== Gallus gallus Sm domain-containing protein (LSM6) ==

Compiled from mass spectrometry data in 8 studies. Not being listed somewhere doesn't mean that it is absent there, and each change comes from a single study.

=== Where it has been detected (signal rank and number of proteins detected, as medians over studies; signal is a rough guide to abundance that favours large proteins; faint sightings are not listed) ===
- chondrogenic micromass culture	no. 880 of 5900 (1 study)
- midbrain	no. 1100 of 5800 (1 study)
- DT40 cells	no. 1500 of 5100 (2 studies, 1300 to 1600)
- brain	no. 2100 of 6300 (1 study)
- liver	no. 2200 of 5300 (1 study)
- bursa of Fabricius (Gallus gallus with Reticuloendotheliosis virus)	no. 2300 of 5600 (1 study)

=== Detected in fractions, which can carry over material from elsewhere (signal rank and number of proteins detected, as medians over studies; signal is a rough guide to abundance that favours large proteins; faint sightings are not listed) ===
- DT40 cells, chromatin	no. 1400 of 5700 (1 study)

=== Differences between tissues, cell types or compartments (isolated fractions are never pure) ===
- migrasomes (collagen) vs cell body — Gallus gallus embryo cells — 2× lower (n=3)
- migrasomes (trypsin) vs cell body — Gallus gallus embryo cells — 2× lower (n=2)